Title: infC (Translation initiation factor IF-3), Bacillus subtilis

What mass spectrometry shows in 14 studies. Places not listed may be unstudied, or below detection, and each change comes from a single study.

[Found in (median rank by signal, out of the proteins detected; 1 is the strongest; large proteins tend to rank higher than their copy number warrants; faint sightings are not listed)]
cultured cells; #150 of 1700 (8 studies, middle half 120 to 220)
pellicle biofilm; #240 of 2500 (1 study)
spores and germinating cells; #330 of 1500 (1 study)
spores; #420 of 1500 (2 studies, 410 to 420)

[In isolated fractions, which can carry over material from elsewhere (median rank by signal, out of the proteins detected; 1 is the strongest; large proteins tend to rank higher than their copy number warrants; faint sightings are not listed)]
cultured cells, cytosol; #230 of 930 (2 studies, 190 to 260)
cultured cells, soluble fraction; #360 of 1700 (1 study)

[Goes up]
cytosolic proteins of Bacillus subtilis 168 trp+ grown in Belitsky minimal medium; 1 mM diamide for 1 h vs untreated control: 1.9-fold (n=3)

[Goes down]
Bacillus subtilis PY79 wild-type cells; 3% ethanol (60 min) vs untreated: 1.8-fold (n=3)
Bacillus subtilis PY79 cells with clean deletion of rsbRA-rsbS and all other stressosome components; 3% ethanol (60 min) vs untreated, in stressosome deletion strain: 1.6-fold (n=3)
Bacillus subtilis PY79 cells with stop codons in rsbRA and rsbS and deletion of other stressosome components; 3% ethanol (60 min) vs untreated, in rsbRA/rsbS stop-codon strain: 1.6-fold (n=3)
Bacillus subtilis cultures grown in LB medium at 37 °C; 60 min at 54 °C vs before heat shock, ymcA deletion: 1.5-fold (n=3)
Bacillus subtilis 168 cells grown in LB; transition phase vs late exponential phase, wild type: 2.2-fold (n=4)
Bacillus subtilis 168 cells grown in LB; ymcA deletion vs wild type, late exponential phase: 1.8-fold (n=4)